Title: Host and viral proteome of porcine monocyte-derived macrophages infected with African swine fever virus (rows 1–186 of 558)

Blood-monocyte-derived macrophages from a domestic pig were infected with a recombinant of the virulent genotype IX African swine fever virus strain Kenya1033 and lysed whole 24 h after infection. The recombinant lacks the CD2v gene and expresses a red fluorescent reporter from a late viral promoter. African swine fever virus is a large DNA virus that replicates in cytoplasmic factories, and viral proteins are listed here under their ORF names.

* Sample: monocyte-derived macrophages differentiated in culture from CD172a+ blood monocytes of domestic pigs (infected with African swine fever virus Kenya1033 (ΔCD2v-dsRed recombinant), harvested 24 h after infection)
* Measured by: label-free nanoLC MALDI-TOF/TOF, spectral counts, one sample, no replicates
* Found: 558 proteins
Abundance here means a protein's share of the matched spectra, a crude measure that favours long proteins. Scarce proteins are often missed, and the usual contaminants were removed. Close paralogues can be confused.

* BA71V-CP2475L_Ke, Kenya BA71V-CP2475L  2%
* ENSSSCP00000031624, ENSSSCG00000011033 vimentin - NCBI gene 100522394  1.1%
* ENSSSCP00000033222, ENSSSCG00000033299 filamin A - NCBI gene 733585  1.1%
* ENSSSCP00000000149, ENSSSCG00000000145 myosin heavy chain 9 - NCBI gene 396904  1%
* ENSSSCP00000028087, ENSSSCG00000028355 actin gamma 1 - NCBI gene 397653  0.85%
* ENSSSCP00000001984, ENSSSCG00000001814 IQ motif containing GTPase activating protein 1 - NCBI gene 100157656  0.8%
* ENSSSCP00000000432, ENSSSCG00000000405 ATP synthase F1 subunit beta - NCBI gene 100157156  0.72%
* ENSSSCP00000052979, ENSSSCG00000039094 plectin - NCBI gene 110260403  0.7%
* ENSSSCP00000023127, ENSSSCG00000022659 clathrin heavy chain - NCBI gene 100271929  0.68%
* ENSSSCP00000010045, ENSSSCG00000009412 lymphocyte cytosolic protein 1 - NCBI gene 100156254  0.66%
* BA71V-B646L_Ke, Kenya BA71V-B646L  0.66%
* ENSSSCP00000055982, ENSSSCG00000005601 heat shock protein family A (Hsp70) member 5 - NCBI gene 407060  0.64%
* BA71V-CP312R_Ke, Kenya BA71V-CP312R  0.64%
* ENSSSCP00000005064.SP, ENSSSCG00000004700 protein disulfide isomerase family A member 3 - NCBI gene 100156204  0.61%
* ENSSSCP00000016063, ENSSSCG00000015140 heat shock protein family A (Hsp70) member 8 - NCBI gene 100511890  0.61%
* ENSSSCP00000037737, ENSSSCG00000025675 eukaryotic translation elongation factor 2 - NCBI gene 100624328  0.57%
* ENSSSCP00000006923, ENSSSCG00000006496 lamin A/C - NCBI gene 100126859  0.55%
* ENSSSCP00000024473, ENSSSCG00000022343 enolase 1 - NCBI gene 100738870  0.55%
* ENSSSCP00000026108, ENSSSCG00000021408 transketolase - NCBI gene 100127150  0.53%
* BA71V-B475L_Ke, Kenya BA71V-B475L  0.51%
* BA71V-CP530R_Ke, Kenya BA71V-CP530R  0.49%
* ENSSSCP00000002108, ENSSSCG00000001930 pyruvate kinase muscle - NCBI gene 100158154  0.49%
* ENSSSCP00000004935, ENSSSCG00000004578 annexin A2 - NCBI gene 406192  0.47%
* ENSSSCP00000031235, ENSSSCG00000037508 gelsolin - HGNC:4620  0.47%
* ENSSSCP00000001076, ENSSSCG00000001379 tubulin beta class I - NCBI gene 733686  0.47%
* ENSSSCP00000003687, ENSSSCG00000003402 phosphogluconate dehydrogenase - NCBI gene 397546  0.47%
* BA71V-B602L_Ke, Kenya BA71V-B602L  0.44%
* ENSSSCP00000044358, ENSSSCG00000012365 moesin - NCBI gene 494458  0.44%
* ENSSSCP00000001854, ENSSSCG00000001701 heat shock protein 90 alpha family class B member 1 - NCBI gene 396742  0.44%
* ENSSSCP00000016385, ENSSSCG00000015453 protein disulfide isomerase family A member 4 - NCBI gene 100522203  0.44%
* ENSSSCP00000012697, ENSSSCG00000011916 ATPase H+ transporting V1 subunit A - NCBI gene 445531  0.42%
* ENSSSCP00000039887, ENSSSCG00000037929 histone cluster 1 H2B family member j - HGNC:4761  0.42%
* ENSSSCP00000035113, ENSSSCG00000032556 aldolase fructose-bisphosphate A - NCBI gene 110260081  0.42%
* ENSSSCP00000005658, ENSSSCG00000005267 annexin A1 - NCBI gene 396942  0.42%
* ENSSSCP00000030183, ENSSSCG00000024310 coagulation factor XIII A chain - NCBI gene 100153504  0.4%
* ENSSSCP00000005692, ENSSSCG00000005300 valosin containing protein - NCBI gene 397524  0.4%
* PPIA, Peptidyl-prolyl cis-trans isomerase A  0.38%
* ENSSSCP00000009706, ENSSSCG00000009097 annexin A5 - NCBI gene 100521982  0.38%
* ENSSSCP00000010111, ENSSSCG00000009468 potassium channel tetramerization domain containing 12 - HGNC:14678  0.36%
* BA71V-K205R_Ke, Kenya BA71V-K205R  0.36%
* GPI, Glucose-6-phosphate isomerase  0.36%
* ENSSSCP00000000906, ENSSSCG00000000849 heat shock protein 90 beta family member 1 - NCBI gene 397191  0.36%
* ENSSSCP00000005711, ENSSSCG00000005317 talin 1 - NCBI gene 100157220  0.34%
* ENSSSCP00000014202, ENSSSCG00000013366 lactate dehydrogenase A - NCBI gene 407245  0.34%
* ENSSSCP00000039377, ENSSSCG00000033010 AHNAK nucleoprotein - NCBI gene 106504153  0.34%
* ENSSSCP00000014615.SP, ENSSSCG00000013746 calreticulin - NCBI gene 100381266  0.32%
* ENSSSCP00000013868, ENSSSCG00000013041 fermitin family member 3 - NCBI gene 100525326  0.32%
* ENSSSCP00000001081, ENSSSCG00000001011 serpin family B member 1 - NCBI gene 100155145  0.32%
* ENSSSCP00000039090.SP, ENSSSCG00000039148 prolyl 4-hydroxylase subunit beta - NCBI gene 110255932  0.32%
* ENSSSCP00000006818, ENSSSCG00000006395 transgelin 2 - NCBI gene 100515893  0.32%
* ENSSSCP00000017033, ENSSSCG00000016077 heat shock protein family D (Hsp60) member 1 - NCBI gene 492279  0.32%
* ENSSSCP00000031185, ENSSSCG00000036350 heterogeneous nuclear ribonucleoprotein A2/B1 - NCBI gene 100521762  0.3%
* ENSSSCP00000021647, ENSSSCG00000029944 fatty acid synthase - NCBI gene 397561  0.3%
* ENSSSCP00000035923, ENSSSCG00000034137 peptidylprolyl isomerase B - NCBI gene 100737887  0.3%
* ENSSSCP00000000070, ENSSSCG00000000064 aconitase 2 - NCBI gene 396999  0.3%
* ENSSSCP00000011056, ENSSSCG00000010368 glutamate dehydrogenase 1 - NCBI gene 100157162  0.3%
* ENSSSCP00000004843, ENSSSCG00000004489 eukaryotic translation elongation factor 1 alpha 1 - NCBI gene 574059  0.3%
* ENSSSCP00000036506, ENSSSCG00000025108 glucose-6-phosphate dehydrogenase - NCBI gene 100622986  0.3%
* ENSSSCP00000020994, ENSSSCG00000028694 ATPase H+ transporting V1 subunit B2 - NCBI gene 106504095  0.3%
* ENSSSCP00000015156, ENSSSCG00000014248 lamin B1 - NCBI gene 100513342  0.3%
* ENSSSCP00000013238, ENSSSCG00000012440 phosphoglycerate kinase 1 - NCBI gene 407608  0.3%
* ENSSSCP00000004854, ENSSSCG00000004499 ATP synthase F1 subunit alpha - NCBI gene 100157880  0.3%
* GAPDH, Glyceraldehyde-3-phosphate dehydrogenase  0.3%
* TUBA1B, Tubulin alpha-1B chain  0.3%
* ENSSSCP00000031712, ENSSSCG00000013602 heterogeneous nuclear ribonucleoprotein M - NCBI gene 100514153  0.28%
* ENSSSCP00000018967, ENSSSCG00000017907 profilin 1 - NCBI gene 100512494  0.28%
* BA71V-A151R_Ke, Kenya BA71V-A151R  0.28%
* ENSSSCP00000008796, ENSSSCG00000008239 capping actin protein gelsolin like - NCBI gene 100519653  0.28%
* ENSSSCP00000015252, ENSSSCG00000014338 heat shock protein family A (Hsp70) member 9 - NCBI gene 100521183  0.28%
* ENSSSCP00000026450, ENSSSCG00000022760 heterogeneous nuclear ribonucleoprotein K - NCBI gene 100622191  0.28%
* ENSSSCP00000014937, ENSSSCG00000014048 hexokinase 3 - NCBI gene 100522855  0.28%
* ENSSSCP00000020000, ENSSSCG00000033065 histone H4 - NCBI gene 100621389  0.28%
* ENSSSCP00000000402, ENSSSCG00000039795 myosin light chain 6 - NCBI gene 396807  0.25%
* ENSSSCP00000029386, ENSSSCG00000026806 DExH-box helicase 9 - NCBI gene 100514066  0.25%
* ENSSSCP00000004229, ENSSSCG00000003914 peroxiredoxin 1 - NCBI gene 100512476  0.25%
* ENSSSCP00000003976, ENSSSCG00000003672 cyclase associated actin cytoskeleton regulatory protein 1 - NCBI gene 100621359  0.25%
* ENSSSCP00000016650, ENSSSCG00000015710 actin related protein 3 - NCBI gene 396738  0.25%
* ENSSSCP00000006472, ENSSSCG00000006062 tyrosine 3-monooxygenase/tryptophan 5-monooxygenase activation protein zeta - NCBI gene 780440  0.25%
* ENSSSCP00000003417, ENSSSCG00000003153 ferritin light chain - NCBI gene 397035  0.25%
* ENSSSCP00000036066, ENSSSCG00000040793 cathepsin D - NCBI gene 494568  0.25%
* ENSSSCP00000019023, ENSSSCG00000017957 eukaryotic translation initiation factor 4A1 - NCBI gene 100101929  0.25%
* ENSSSCP00000025866, ENSSSCG00000025486 malate dehydrogenase 2 - NCBI gene 397039  0.23%
* ENSSSCP00000003207, ENSSSCG00000002965 actinin alpha 4 - NCBI gene 100517284  0.23%
* ENSSSCP00000006989, ENSSSCG00000006556 tropomyosin 3 - NCBI gene 414388  0.23%
* ENSSSCP00000013057, ENSSSCG00000012270 ubiquitin like modifier activating enzyme 1 - NCBI gene 100525439  0.23%
* FABP4, Fatty acid-binding protein, adipocyte  0.23%
* BA71V-C129R_Ke, Kenya BA71V-C129R  0.23%
* ENSSSCP00000017574, ENSSSCG00000016590 staphylococcal nuclease and tudor domain containing 1 - NCBI gene 100521760  0.23%
* ENSSSCP00000010879, ENSSSCG00000010203 heterogeneous nuclear ribonucleoprotein F - NCBI gene 100155475  0.23%
* ALDH2, Aldehyde dehydrogenase, mitochondrial  0.23%
* ENSSSCP00000051407, ENSSSCG00000007278 adenosylhomocysteinase - NCBI gene 497050  0.23%
* ENSSSCP00000053326, ENSSSCG00000040738 dynein cytoplasmic 1 heavy chain 1 - NCBI gene 100037291  0.23%
* NME2, Nucleoside diphosphate kinase B  0.23%
* BA71V-G1211R_Ke, Kenya BA71V-G1211R  0.23%
* LAP3, Cytosol aminopeptidase  0.23%
* ENSSSCP00000026257, ENSSSCG00000027946 major vault protein - NCBI gene 100622738  0.23%
* ENSSSCP00000011877, ENSSSCG00000011137 GDP dissociation inhibitor 2 - NCBI gene 414427  0.23%
* ENSSSCP00000000399, ENSSSCG00000000379 extended synaptotagmin 1 - NCBI gene 100519485  0.21%
* ENSSSCP00000009955, ENSSSCG00000009327 high mobility group box 1 - NCBI gene 445521  0.21%
* ENSSSCP00000040219, ENSSSCG00000032111 ribosomal protein L7 - NCBI gene 414418  0.21%
* ENSSSCP00000009000, ENSSSCG00000008433 calmodulin 2 - NCBI gene 100522926  0.21%
* ENSSSCP00000036359, ENSSSCG00000008358 actin related protein 2 - NCBI gene 100174962  0.21%
* ENSSSCP00000033276, ENSSSCG00000034058 Rho GDP dissociation inhibitor alpha - NCBI gene 100529116  0.21%
* ENSSSCP00000016940, ENSSSCG00000015988 heterogeneous nuclear ribonucleoprotein A3 - NCBI gene 100516520  0.21%
* ENSSSCP00000031479, ENSSSCG00000012954 RAB1B member RAS oncogene family - NCBI gene 100144502  0.21%
* ENSSSCP00000008931, ENSSSCG00000008368 UDP-glucose pyrophosphorylase 2 - NCBI gene 397040  0.21%
* VDAC1, Non-selective voltage-gated ion channel VDAC1  0.21%
* ENSSSCP00000017147, ENSSSCG00000016185 actin related protein 2/3 complex subunit 2 - NCBI gene 100153175  0.21%
* ENSSSCP00000005260, ENSSSCG00000004889 serpin family B member 10 - NCBI gene 100154994  0.21%
* ENSSSCP00000012376, ENSSSCG00000011612 ribophorin I - NCBI gene 397606  0.21%
* ENSSSCP00000002743, ENSSSCG00000002535 heat shock protein 90 alpha family class A member 1 - NCBI gene 397028  0.21%
* ENSSSCP00000049224, ENSSSCG00000008336 annexin A4 - NCBI gene 100312960  0.21%
* ENSSSCP00000005402, ENSSSCG00000005024 glycogen phosphorylase L - NCBI gene 100141306  0.21%
* ENSSSCP00000012378, ENSSSCG00000011615 RAB7A member RAS oncogene family - NCBI gene 100622795  0.21%
* ENSSSCP00000015774, ENSSSCG00000014855 ribosomal protein S3 - NCBI gene 733671  0.19%
* ENSSSCP00000043100, ENSSSCG00000032010 ribonuclease/angiogenin inhibitor 1 - NCBI gene 445517  0.19%
* BA71V-A104R_Ke, Kenya BA71V-A104R  0.19%
* BA71V-EP1242L_Ke, Kenya BA71V-EP1242L  0.19%
* ENSSSCP00000011206, ENSSSCG00000010517 phosphoglycerate mutase 1 - NCBI gene 100154776  0.19%
* BA71V-K78R_Ke, Kenya BA71V-K78R  0.19%
* ENSSSCP00000014135, ENSSSCG00000013302 catalase - NCBI gene 397568  0.19%
* ENSSSCP00000011017, ENSSSCG00000010331 annexin A11 - NCBI gene 100156481  0.19%
* ENSSSCP00000014458, ENSSSCG00000013604 myosin IF - NCBI gene 100517998  0.19%
* ENSSSCP00000008146, ENSSSCG00000007625 actin related protein 2/3 complex subunit 1B - NCBI gene 100174964  0.19%
* ENSSSCP00000031714, ENSSSCG00000010877 heterogeneous nuclear ribonucleoprotein U - HGNC:5048  0.19%
* ENSSSCP00000022058, ENSSSCG00000023264 isocitrate dehydrogenase (NADP(+)) 1 cytosolic - NCBI gene 102166364  0.19%
* ENSSSCP00000003753, ENSSSCG00000003458 EF-hand domain family member D2 - NCBI gene 100520743  0.19%
* ENSSSCP00000035994, ENSSSCG00000038320 P450 (cytochrome) oxidoreductase - NCBI gene 100170114  0.19%
* ENSSSCP00000018562, ENSSSCG00000017514 karyopherin subunit beta 1 - NCBI gene 100518449  0.19%
* ENSSSCP00000020816, ENSSSCG00000024059 vesicle amine transport 1 - NCBI gene 100625359  0.19%
* ENSSSCP00000050515, ENSSSCG00000039071 chloride intracellular channel 1 - NCBI gene 110255330  0.19%
* ENSSSCP00000013706, ENSSSCG00000012890 T cell immune regulator 1 ATPase H+ transporting V0 subunit a3 - NCBI gene 100521769  0.19%
* ENSSSCP00000012152, ENSSSCG00000011399 G protein subunit alpha i2 - NCBI gene 397523  0.19%
* BA71V-I215L_Ke, Kenya BA71V-I215L  0.19%
* ENSSSCP00000005241, ENSSSCG00000004870 carnosine dipeptidase 2 - NCBI gene 100158127  0.19%
* ENSSSCP00000046549, ENSSSCG00000014540 ferritin heavy chain 1 - NCBI gene 397030  0.19%
* VDAC2, Non-selective voltage-gated ion channel VDAC2  0.19%
* ENSSSCP00000001575.SP, ENSSSCG00000001457 SLA-DQ beta1 domain - NCBI gene 100037921  0.19%
* ENSSSCP00000022410, ENSSSCG00000027224 poly(rC) binding protein 1 - NCBI gene 100511501  0.17%
* ENSSSCP00000024395, ENSSSCG00000023666 cathepsin B - NCBI gene 100037961  0.17%
* ENSSSCP00000012012, ENSSSCG00000037236 ribosomal protein SA - NCBI gene 641351  0.17%
* ENSSSCP00000007807, ENSSSCG00000028227 ribophorin II - NCBI gene 100154432  0.17%
* ENSSSCP00000012785, ENSSSCG00000012000 1 4-alpha-glucan branching enzyme 1 - NCBI gene 100156209  0.17%
* BA71V-B407L_Ke, Kenya BA71V-B407L  0.17%
* ENSSSCP00000003793, ENSSSCG00000003493 capping actin protein of muscle Z-line subunit beta - NCBI gene 100134958  0.17%
* ENSSSCP00000006809, ENSSSCG00000006386 coatomer protein complex subunit alpha - NCBI gene 100157296  0.17%
* BA71V-NP1450L_Ke, Kenya BA71V-NP1450L  0.17%
* ENSSSCP00000034253, ENSSSCG00000000887 lamina-associated polypeptide 2 isoforms beta/gamma - NCBI gene 100622780  0.17%
* ENSSSCP00000013201, ENSSSCG00000012405 ribosomal protein S4 X-linked - NCBI gene 397611  0.17%
* ENSSSCP00000026549, ENSSSCG00000038055 coronin 1A - NCBI gene 100621483  0.17%
* ENSSSCP00000037248, ENSSSCG00000039656 ras homolog family member G - NCBI gene 100144504  0.17%
* BA71V-D117L_Ke, Kenya BA71V-D117L  0.17%
* ENSSSCP00000034087, ENSSSCG00000033854 galectin 1 - NCBI gene 414915  0.17%
* ENSSSCP00000000730, ENSSSCG00000000685 triosephosphate isomerase 1 - NCBI gene 100157582  0.17%
* ENSSSCP00000037051, ENSSSCG00000033672 histone cluster 1 H1 family member e - HGNC:4718  0.17%
* ENSSSCP00000058334, ENSSSCG00000032003 glutathione S-transferase P-like - NCBI gene 100739163  0.17%
* ENSSSCP00000000949, ENSSSCG00000000886 solute carrier family 25 member 3 - NCBI gene 100302698  0.17%
* ENSSSCP00000028612, ENSSSCG00000013638 interleukin enhancer binding factor 3 - NCBI gene 100515360  0.17%
* ENSSSCP00000007226, ENSSSCG00000006775 capping actin protein of muscle Z-line subunit alpha 1 - NCBI gene 100037957  0.17%
* ENSSSCP00000028107, ENSSSCG00000000377 proliferation-associated 2G4 - NCBI gene 100737962  0.17%
* TALDO1, Transaldolase  0.17%
* LDHB, L-lactate dehydrogenase B chain  0.17%
* ENSSSCP00000014907, ENSSSCG00000014020 calnexin - NCBI gene 100519184  0.17%
* ENSSSCP00000001103, ENSSSCG00000034986 of 1 Hsap:histone cluster 1 H3 family member e - HGNC:4769  0.17%
* ENSSSCP00000039777, ENSSSCG00000036014 ribosomal protein lateral stalk subunit P0 - NCBI gene 100049695  0.17%
* ENSSSCP00000009202.SP, ENSSSCG00000008633 protein disulfide isomerase family A member 6 - NCBI gene 100499564  0.15%
* ENSSSCP00000004639, ENSSSCG00000004294 synaptotagmin binding cytoplasmic RNA interacting protein - NCBI gene 100154370  0.15%
* ENSSSCP00000002105, ENSSSCG00000001927 hexosaminidase subunit alpha - NCBI gene 100142664  0.15%
* RPL6, Large ribosomal subunit protein eL6  0.15%
* ENSSSCP00000018460, ENSSSCG00000017421 ATP citrate lyase - NCBI gene 100125957  0.15%
* ENSSSCP00000010649, ENSSSCG00000009978 adaptor related protein complex 1 subunit beta 1 - NCBI gene 100157709  0.15%
* ENSSSCP00000010555, ENSSSCG00000009888 endoplasmic reticulum protein 29 - NCBI gene 100156625  0.15%
* ENSSSCP00000032144, ENSSSCG00000013421 polypyrimidine tract binding protein 1 - NCBI gene 397461  0.15%
* ENSSSCP00000016029, ENSSSCG00000015106 hypoxia up-regulated 1 - NCBI gene 100516870  0.15%
* RACK1, Small ribosomal subunit protein RACK1  0.15%
* BA71V-E120R_Ke, Kenya BA71V-E120R  0.15%
* ENSSSCP00000000108, ENSSSCG00000000104 DEAD-box helicase 17 - NCBI gene 100514347  0.15%
* ENSSSCP00000005434, ENSSSCG00000005055 galectin 3 - NCBI gene 100038033  0.15%
* ENSSSCP00000010316, ENSSSCG00000030130 dihydropyrimidinase like 2 - NCBI gene 100151886  0.15%
* BA71V-E184L_Ke, Kenya BA71V-E184L  0.15%
* ENSSSCP00000033657, ENSSSCG00000035904 ribosomal protein L7a - NCBI gene 110255317  0.15%
* BA71V-H339R_Ke, Kenya BA71V-H339R  0.15%
* ENSSSCP00000038653, ENSSSCG00000035690 splicing factor proline and glutamine rich - NCBI gene 110261143  0.15%
* ENSSSCP00000012658, ENSSSCG00000011884 hematopoietic cell-specific Lyn substrate 1 - NCBI gene 100521992  0.15%
* ENSSSCP00000006914, ENSSSCG00000006487 chaperonin containing TCP1 subunit 3 - NCBI gene 100154317  0.15%
* BA71V-K145R_Ke, Kenya BA71V-K145R  0.15%

Viral proteins are among the most abundant entries. The pp220 polyprotein (CP2475L) ranks first, ahead of any host protein, and the major capsid protein p72 (B646L), the pp62 polyprotein (CP530R), CP312R, B475L, B602L and K205R also rank high. Host entries remain dominated by cytoskeletal proteins, chaperones and glycolytic enzymes. The cells come from a single animal.